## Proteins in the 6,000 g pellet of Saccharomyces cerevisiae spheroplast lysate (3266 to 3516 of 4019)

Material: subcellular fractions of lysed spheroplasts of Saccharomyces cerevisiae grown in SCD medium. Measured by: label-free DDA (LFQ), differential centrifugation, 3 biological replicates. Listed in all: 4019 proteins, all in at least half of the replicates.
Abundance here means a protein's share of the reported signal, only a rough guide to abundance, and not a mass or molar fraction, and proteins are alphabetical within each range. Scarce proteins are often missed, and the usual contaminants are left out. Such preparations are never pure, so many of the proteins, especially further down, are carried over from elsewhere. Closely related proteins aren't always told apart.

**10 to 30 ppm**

| Symbol | Protein | Usual location |
| --- | --- | --- |
| ABZ1 | Aminodeoxychorismate synthase | cytoplasm |
| ADD66 | Proteasome assembly chaperone 2 | cytoplasm |
| ADR1 | Regulatory protein ADR1 | nucleus |
| AEP1 | ATPase expression protein 1, mitochondrial | mitochondrion |
| ALK2 | Serine/threonine-protein kinase Haspin homolog ALK2 |  |
| ALT2 | Inactive alanine aminotransferase | cytoplasm and nucleus |
| APA2 | Diadenosine 5',5'''-P1,P4-tetraphosphate phosphorylase 2 | cytoplasm and nucleus |
| APM3 | AP-3 complex subunit mu | Golgi and cytoplasmic vesicle membrane |
| ARP6 | Actin-like protein ARP6 | cytoplasm and nucleus |
| ATC1 | Protein ATC1/LIC4 | cytoplasm and nucleus |
| ATG19 | Autophagy-related protein 19 | preautophagosomal structure membrane |
| ATG22 | Autophagy-related protein 22 | vacuole |
| ATG38 | PtdIns3K complex I subunit atg38 | cytoplasm and preautophagosomal structure membrane |
| ATX1 | Copper chaperone ATX1 | cytoplasm |
| AVL9 | Late secretory pathway protein AVL9 | cytoplasm |
| BDP1 | Transcription factor TFIIIB component B'' | nucleus |
| BET2 | Geranylgeranyl transferase type-2 subunit beta |  |
| BIM1 | Protein BIM1 | cytoplasm and cytoskeleton |
| BIT61 | Target of rapamycin complex 2 subunit BIT61 | cell membrane and vacuole |
| BMT2 | 25S rRNA (adenine(2142)-N(1))-methyltransferase | nucleus and nucleolus |
| BOR1 | Boron transporter 1 | cell membrane and vacuole |
| BRR1 | Pre-mRNA-splicing factor BRR1 | nucleus |
| BUD27 | Bud site selection protein 27 | cytoplasm |
| BUD7 | Bud site selection protein 7 | Golgi |
| BUD9 | Bud site selection protein 9 | cell membrane and bud neck |
| BUR6 | Negative cofactor 2 complex subunit alpha | nucleus |
| CAF130 | Protein CAF130 | cytoplasm and nucleus |
| CAF4 | CCR4-associated factor 4 | mitochondrion |
| CBP4 | Assembly factor CBP4 | mitochondrion |
| CCL1 | Cyclin CCL1 |  |
| CDC123 | Translation initiation factor eIF2 assembly protein | cytoplasm |
| CDC25 | Cell division control protein 25 | membrane |
| CHZ1 | Histone H2A.Z-specific chaperone CHZ1 | nucleus |
| COG8 | Conserved oligomeric Golgi complex subunit 8 | Golgi |
| COQ2 | 4-hydroxybenzoate polyprenyltransferase, mitochondrial | mitochondrion |
| COX10 | Protoheme IX farnesyltransferase, mitochondrial | mitochondrion |
| COX5B | Cytochrome c oxidase subunit 5B, mitochondrial | mitochondrion |
| CRT10 | Protein CRT10 |  |
| CSE2 | Mediator of RNA polymerase II transcription subunit 9 | nucleus |
| CYC2 | Cytochrome c mitochondrial import factor CYC2 | mitochondrion |
| DDI1 | DNA damage-inducible protein 1 | cytoplasm and cell membrane |
| DEG1 | tRNA pseudouridine(38/39) synthase | nucleus |
| DFR1 | Dihydrofolate reductase |  |
| DLS1 | Protein DLS1 | nucleus |
| DOS2 | Protein DOS2 |  |
| DSD1 | D-serine dehydratase |  |
| DSE4 | Glucan endo-1,3-beta-D-glucosidase 1 | secreted and cell wall |
| DUN1 | DNA damage response protein kinase DUN1 | nucleus |
| DUS1 | tRNA-dihydrouridine(16/17) synthase [NAD(P)(+)] |  |
| DUS4 | tRNA-dihydrouridine(20a/20b) synthase [NAD(P)+] |  |
| ECM2 | Pre-mRNA-splicing factor SLT11 | nucleus |
| EGH1 | Ergosteryl-beta-glucosidase | cytoplasm and cytosol |
| ESBP6 | Uncharacterized transporter ESBP6 | endoplasmic reticulum |
| FDO1 | Protein FDO1 |  |
| FMP46 | Putative redox protein FMP46, mitochondrial | mitochondrion |
| FOL3 | Dihydrofolate synthetase | cytoplasm |
| FRT1 | Protein HPH1 | endoplasmic reticulum |
| FSH2 | Family of serine hydrolases 2 | cytoplasm |
| FSH3 | Family of serine hydrolases 3 |  |
| FYV7 | rRNA-processing protein FYV7 | nucleus and nucleolus |
| FYV8 | Protein FYV8 |  |
| FZF1 | Zinc finger protein FZF1 | nucleus |
| GAL83 | SNF1 protein kinase subunit beta-3 | cytoplasm and nucleus |
| GCR2 | Glycolytic genes transcriptional activator GCR2 | nucleus |
| GLO2 | Hydroxyacylglutathione hydrolase, cytoplasmic isozyme | cytoplasm |
| GLO4 | Hydroxyacylglutathione hydrolase, mitochondrial | mitochondrion |
| GPN3 | GPN-loop GTPase 3 |  |
| GRE2 | NADPH-dependent methylglyoxal reductase GRE2 | cytoplasm and nucleus |
| GRR1 | SCF E3 ubiquitin ligase complex F-box protein GRR1 | membrane |
| GYL1 | Probable GTPase-activating protein GYL1 | cytoplasm and bud |
| GYP1 | GTPase-activating protein GYP1 | Golgi |
| HAL9 | Halotolerance protein 9 | cytoplasm and nucleus |
| HAT2 | Histone acetyltransferase type B subunit 2 | cytoplasm and nucleus |
| HEM12 | Uroporphyrinogen decarboxylase | nucleus and cytoplasm |
| HER2 | Glutamyl-tRNA(Gln) amidotransferase subunit A, mitochondrial | mitochondrion |
| HIF1 | HAT1-interacting factor 1 | nucleus |
| HMS2 | Probable transcription factor HMS2 | cytoplasm and nucleus |
| HOS4 | Protein HOS4 |  |
| HRQ1 | ATP-dependent helicase HRQ1 | nucleus |
| HSH49 | Protein HSH49 | nucleus |
| HSP12 | 12 kDa heat shock protein |  |
| HSP26 | Heat shock protein 26 |  |
| HYM1 | Protein HYM1 |  |
| IBD2 | Protein IBD2 | cytoplasm and cytoskeleton |
| IKS1 | Probable serine/threonine-protein kinase IKS1 |  |
| IRC5 | Uncharacterized ATP-dependent helicase IRC5 | nucleus |
| IRS4 | Increased rDNA silencing protein 4 |  |
| KAR3 | Kinesin-like protein KAR3 | cytoplasm and cytoskeleton |
| KCC4 | Probable serine/threonine-protein kinase KCC4 | bud neck |
| KCH1 | Low affinity K(+) transporter 1 | vacuole and cell membrane |
| KEL2 | Kelch repeat-containing protein 2 |  |
| KRE28 | Outer kinetochore KNL1 complex subunit KRE28 | nucleus and chromosome |
| KRE29 | DNA repair protein KRE29 | nucleus and cytoplasm |
| LDB19 | Protein LDB19 | cytoplasm and Golgi |
| LIP2 | Octanoyltransferase, mitochondrial | mitochondrion |
| LSB5 | LAS seventeen-binding protein 5 | cytoplasm and cell cortex |
| LSM8 | LSM2-LSM8 complex subunit LSM8 | nucleus and cytoplasm |
| LST7 | Protein LST7 |  |
| MCM16 | Inner kinetochore subunit MCM16 | nucleus and chromosome |
| MDM32 | Mitochondrial distribution and morphology protein 32 | mitochondrion |
| MED2 | Mediator of RNA polymerase II transcription subunit 2 | nucleus |
| MED7 | Mediator of RNA polymerase II transcription subunit 7 | nucleus |
| MEF2 | Ribosome-releasing factor 2, mitochondrial | mitochondrion |
| MET30 | F-box protein MET30 | cytoplasm and nucleus |
| MET5 | Sulfite reductase [NADPH] subunit beta | cytoplasm |
| MIX17 | Mitochondrial intermembrane space cysteine motif-containing protein MIX17 | mitochondrion |
| MOD5 | tRNA dimethylallyltransferase | cytoplasm and mitochondrion |
| MON1 | Vacuolar fusion protein MON1 | endosome and multivesicular body membrane |
| MRL1 | Mannose 6-phosphate receptor-like protein 1 | Golgi and endosome membrane |
| MRPL31 | Large ribosomal subunit protein mL60 | mitochondrion |
| MRX3 | MIOREX complex component 3 | mitochondrion |
| MRX6 | MIOREX complex component 6 | mitochondrion |
| MTC6 | Maintenance of telomere capping protein 6 | membrane |
| MTR10 | mRNA transport regulator MTR10 | nucleus |
| MUK1 | Protein MUK1 | cytoplasm |
| MUM2 | Protein MUM2 | cytoplasm and nucleus |
| NCA2 | Nuclear control of ATPase protein 2 | mitochondrion |
| NCE101 | Non-classical export protein 1 | membrane |
| NDC80 | Kinetochore protein NDC80 | nucleus and chromosome |
| NMD5 | Nonsense-mediated mRNA decay protein 5 | nucleus and cytoplasm |
| NNR1 | NAD(P)H-hydrate epimerase | cytoplasm and mitochondrion |
| NNT1 | Protein N-terminal and lysine N-methyltransferase EFM7 | cytoplasm |
| NOP19 | Nucleolar protein 19 | nucleus and nucleolus |
| NPR3 | Nitrogen permease regulator 3 | vacuole |
| NPY1 | NAD-capped RNA hydrolase NPY1 | peroxisome |
| NTO1 | NuA3 HAT complex component NTO1 | cytoplasm and nucleus |
| NUF2 | Kinetochore protein NUF2 | nucleus and chromosome |
| OCA1 | Putative tyrosine-protein phosphatase OCA1 | cytoplasm |
| OCT1 | Mitochondrial intermediate peptidase | mitochondrion |
| ODC1 | Mitochondrial 2-oxodicarboxylate carrier 1 | mitochondrion |
| OM45 | Mitochondrial outer membrane protein OM45 | mitochondrion |
| OTU2 | OTU domain-containing protein 2 |  |
| PAC1 | Nuclear distribution protein PAC1 | cytoplasm and cytoskeleton |
| PAP2 | Poly(A) RNA polymerase protein 2 | nucleus |
| PDC2 | Protein PDC2 |  |
| PET117 | Protein PET117, mitochondrial | mitochondrion |
| PET127 | Putative mitochondrial translation system component PET127 | mitochondrion |
| PEX12 | Peroxisome assembly protein 12 | peroxisome |
| PEX17 | Peroxisomal membrane protein PEX17 | peroxisome |
| PEX8 | Peroxisomal biogenesis factor 8 | peroxisome |
| PFA3 | Palmitoyltransferase PFA3 | vacuole |
| PGD1 | Mediator of RNA polymerase II transcription subunit 3 | nucleus |
| PHO3 | Constitutive acid phosphatase |  |
| PIH1 | Protein interacting with Hsp90 1 | cytoplasm and nucleus |
| PKH3 | Serine/threonine-protein kinase PKH3 |  |
| PNG1 | Peptide-N(4)-(N-acetyl-beta-glucosaminyl)asparagine amidase | cytoplasm and nucleus |
| POP5 | Ribonuclease P/MRP protein subunit POP5 | cytoplasm and nucleus |
| PRM15 | Phosphoribomutase | cytoplasm and nucleus |
| PRP11 | Pre-mRNA-splicing factor PRP11 | nucleus |
| PRP21 | Pre-mRNA-splicing factor PRP21 | nucleus |
| PRP9 | Pre-mRNA-splicing factor PRP9 | nucleus |
| PSK1 | Serine/threonine-protein kinase PSK1 | cytoplasm |
| PTC1 | Protein phosphatase 2C homolog 1 | peroxisome |
| PTP1 | Tyrosine-protein phosphatase 1 | cytoplasm |
| PUT4 | Proline-specific permease | membrane |
| PXL1 | Paxillin-like protein 1 |  |
| RAD16 | DNA repair protein RAD16 | nucleus |
| RAD50 | DNA repair protein RAD50 | nucleus and chromosome |
| RAD7 | DNA repair protein RAD7 |  |
| RCN2 | Regulator of calcineurin 2 | cytoplasm |
| REV1 | DNA repair protein REV1 | nucleus and mitochondrion |
| REX2 | Oligoribonuclease, mitochondrial | mitochondrion |
| RGP1 | Guanine nucleotide exchange factor subunit RGP1 | Golgi |
| RHB1 | GTP-binding protein RHB1 | cell membrane |
| RIA1 | Ribosome assembly protein 1 | cytoplasm |
| RIB1 | GTP cyclohydrolase-2 |  |
| RIM13 | Calpain-like protease 1 |  |
| RKM2 | Ribosomal lysine N-methyltransferase 2 |  |
| RKM4 | Ribosomal lysine N-methyltransferase 4 | nucleus |
| RLM1 | Transcription factor RLM1 | nucleus |
| ROD1 | Protein ROD1 | membrane |
| RRN5 | RNA polymerase I-specific transcription initiation factor RRN5 | nucleus and nucleolus |
| RRN9 | RNA polymerase I-specific transcription initiation factor RRN9 | nucleus and nucleolus |
| RTK1 | Probable serine/threonine-protein kinase RTK1 |  |
| RTT103 | Regulator of Ty1 transposition protein 103 | nucleus |
| SAK1 | SNF1-activating kinase 1 | cytoplasm |
| SAP1 | Protein SAP1 |  |
| SAP190 | SIT4-associating protein SAP190 | cytoplasm |
| SBE22 | Protein SBE22 | cytoplasm and Golgi |
| SCC4 | MAU2 chromatid cohesion factor homolog | nucleus |
| SDH6 | Succinate dehydrogenase assembly factor 1, mitochondrial | mitochondrion |
| SDS24 | Protein SDS24 | cytoplasm |
| SEC2 | Rab guanine nucleotide exchange factor SEC2 | bud neck and bud tip |
| SEN15 | tRNA-splicing endonuclease subunit SEN15 | nucleus and endomembrane system |
| SEN54 | tRNA-splicing endonuclease subunit SEN54 | nucleus and endomembrane system |
| SFL1 | Flocculation suppression protein | nucleus |
| SGE1 | Protein SGE1 | membrane |
| SGF11 | SAGA complex subunit SGF11 | nucleus |
| SKI7 | Superkiller protein 7 | cytoplasm |
| SLX9 | Ribosome biogenesis protein SLX9 | nucleus and nucleolus |
| SMF2 | Manganese transporter SMF2 | vacuole and vesicle |
| SML1 | Ribonucleotide reductase inhibitor protein SML1 | nucleus and cytoplasm |
| SNX41 | Sorting nexin-41 | prevacuolar compartment and endosome |
| SOK1 | Protein SOK1 | nucleus |
| SOL1 | 6-phosphogluconolactonase-like protein 1 | cytoplasm and nucleus |
| SPC98 | Spindle pole body component SPC98 | nucleus and cytoplasm |
| SPE4 | Spermine synthase SPE4 |  |
| SPO73 | Sporulation-specific protein 73 | cytoplasm and prospore membrane |
| SPP41 | Protein SPP41 | nucleus |
| SPT20 | SAGA complex subunit SPT20 | nucleus |
| SRF1 | Regulator of phospholipase D SRF1 | membrane |
| SRL2 | Protein SRL2 | cytoplasm and nucleus |
| SSN2 | Mediator of RNA polymerase II transcription subunit 13 | nucleus |
| STE5 | Protein STE5 | cytoplasm |
| STE7 | Serine/threonine-protein kinase STE7 |  |
| STP3 | Zinc finger protein STP3 | nucleus |
| SWP82 | SWI/SNF global transcription activator complex subunit SWP82 | nucleus |
| SYC1 | Protein SYC1 | nucleus |
| SYN8 | Syntaxin-8 | endosome membrane |
| TAP42 | Type 2A phosphatase-associated protein 42 |  |
| TCA17 | TRAPP-associated protein TCA17 | Golgi |
| TEA1 | TY1 enhancer activator | nucleus |
| TEX1 | Protein TEX1 | nucleus |
| TFG2 | Transcription initiation factor IIF subunit beta | nucleus |
| TMA64 | Translation machinery-associated protein 64 |  |
| TOP3 | DNA topoisomerase 3 |  |
| TRE2 | Putative zinc metalloprotease TRE2 | membrane |
| TRK1 | High-affinity potassium transport protein | membrane |
| TSR2 | Pre-rRNA-processing protein TSR2 | cytoplasm and nucleus |
| TUS1 | Rho1 guanine nucleotide exchange factor TUS1 |  |
| TVP38 | Golgi apparatus membrane protein TVP38 | Golgi |
| UBC12 | NEDD8-conjugating enzyme UBC12 |  |
| UGA1 | 4-aminobutyrate aminotransferase | cytoplasm |
| UPC2 | Sterol uptake control protein 2 | nucleus |
| UPF3 | Nonsense-mediated mRNA decay protein 3 | nucleus |
| URA8 | CTP synthase 2 | cytoplasm |
| UTR1 | NAD(+) kinase |  |
| VPS51 | Vacuolar protein sorting-associated protein 51 | Golgi and endosome membrane |
| VPS72 | Vacuolar protein sorting-associated protein 72 | nucleus |
| YBR225W | Uncharacterized protein YBR225W |  |
| YCH1 | CDC25-like phosphatase YCH1 | cytoplasm and nucleus |
| YCR090C | UPF0587 protein YCR090C |  |
| YDL073W | UPF0592 protein YDL073W |  |
| YEA6 | Mitochondrial nicotinamide adenine dinucleotide transporter 2 | mitochondrion |
| YER134C | Putative magnesium-dependent phosphatase YER134C | cytoplasm and nucleus |
| YFR045W | Uncharacterized mitochondrial carrier YFR045W | mitochondrion |
| YGL108C | Uncharacterized protein YGL108C | cytoplasm and cytosol |
| YGL185C | Putative 2-hydroxyacid dehydrogenase YGL185C |  |
| YGR122W | Uncharacterized protein YGR122W |  |
| YHR202W | Uncharacterized protein YHR202W | vacuole |
| YIL067C | Uncharacterized protein YIL067C | vacuole |
| YKL069W | Free methionine-R-sulfoxide reductase | cytoplasm and nucleus |
| YMD8 | Putative nucleotide-sugar transporter YMD8 | Golgi and cytoplasmic vesicle |
| YMR130W | Uncharacterized protein YMR130W |  |
| YNL234W | Uncharacterized globin-like protein YNL234W |  |
| YOL075C | Uncharacterized ABC transporter ATP-binding protein/permease YOL075C | membrane |
| YOR097C | Uncharacterized protein YOR097C | membrane |
| YPR089W | Dilute domain-containing protein YPR089W | Golgi |
| YTH1 | mRNA 3'-end-processing protein YTH1 | nucleus |
| YUH1 | Ubiquitin carboxyl-terminal hydrolase YUH1 |  |
| ZDS2 | Protein ZDS2 |  |